**Homo sapiens FBXL5 F-box/LRR-repeat protein 5 [Q9UKA1]**

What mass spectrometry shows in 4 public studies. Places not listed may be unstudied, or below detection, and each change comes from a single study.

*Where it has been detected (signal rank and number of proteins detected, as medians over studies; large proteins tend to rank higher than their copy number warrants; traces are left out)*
- breast: no. 4000 of 5900 (1 study)

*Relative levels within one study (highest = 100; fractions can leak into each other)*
- fractions of blood plasma: whole 100

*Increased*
- MLN4924 (2 µM, 24 h) vs DMSO, in human HEK293T cells: quantified only in MLN4924 24 h (n=3)
- 10 mM FAC vs untreated, in human Huh7 hepatoma cells: 1.9x (n=4)
- 10 mM FAC with copper vs untreated, in human Huh7 hepatoma cells: 1.7x (n=4)